== Caenorhabditis elegans Alpha,alpha-trehalose-phosphate synthase [UDP-forming] 2 (tps-2) [O45380] ==

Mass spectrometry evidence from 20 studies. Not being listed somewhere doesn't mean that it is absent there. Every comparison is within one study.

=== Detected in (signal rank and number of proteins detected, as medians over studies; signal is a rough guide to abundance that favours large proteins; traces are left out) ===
* dauer larva  no. 660 of 3100 (1 study)
* young adult  no. 1500 of 5200 (2 studies, 1200 to 1900)
* larva  no. 1400 of 3300 (1 study)
* L4 larva  no. 2000 of 6000 (1 study)
* whole animal  no. 1800 of 4700 (4 studies, 1400 to 2600)
* whole organism  no. 2200 of 4800 (4 studies, 1600 to 3500)
* whole body  no. 2800 of 5200 (6 studies, 2000 to 3800)

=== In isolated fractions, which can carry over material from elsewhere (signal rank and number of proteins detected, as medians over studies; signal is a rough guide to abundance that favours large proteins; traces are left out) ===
* L4 larva, mitochondria  no. 1700 of 5900 (1 study)

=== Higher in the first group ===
* insoluble fraction of lysate from non-synchronized hsp-17 deletion Caenorhabditis elegans heated at 37 °C | added Sip1 vs no added chaperone | 4.6× (n=4)
* whole adult C. elegans worms | day 15 vs day 1 of adulthood, wild type | 2.1× (n=4)

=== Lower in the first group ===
* whole L1 larvae of Caenorhabditis elegans lin-52(n771) mutants | UV-B (60 mJ/cm2, 6 h) vs mock treatment | 1.5× (n=5)
* whole daf-2(e1370) mutant Caenorhabditis elegans larvae | L3 larvae (exiting dauer) vs dauer larvae | 7.2× (n=3)
* soluble fraction of lysate from non-synchronized hsp-17 deletion Caenorhabditis elegans heated at 37 °C | added Sip1 vs no added chaperone | 2.3× (n=4)
* whole adult C. elegans worms | daf-2(e1370) vs wild type, both at day 15 of adulthood | 1.5× (n=4)
* whole adult Caenorhabditis elegans worms fed E. coli HT115 | ncl-1 RNAi vs control RNAi at adult day 2 | 1.6× (n=5)
* whole 4-day-old adult Caenorhabditis elegans EG1285 unc-47p::GFP GABAergic reporter worms | 200 µg/mL silica nanoparticles vs water mock control | 2.7× (n=6)

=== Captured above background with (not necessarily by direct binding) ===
* antiserum co-immunoprecipitations from lysate of mixed-stage Caenorhabditis elegans worms | Hsp16.2 pull-down vs pre-immune serum control, at 20 °C | 2.4× (n=3)
* antiserum co-immunoprecipitations from lysate of mixed-stage Caenorhabditis elegans worms | Sip1 pull-down vs pre-immune serum control, at 37 °C | 2.4× (n=3)
* antiserum co-immunoprecipitations from lysate of mixed-stage Caenorhabditis elegans worms | Hsp16.2 pull-down vs pre-immune serum control, at 37 °C | 2.9× (n=3)
* streptavidin pull-downs from young adult Caenorhabditis elegans with transgenes expressed in body wall muscle | UNC-45-miniTurbo proximity labelling vs muscle cytosolic TurboID | quantified only in UNC-45 miniTurbo (n=5)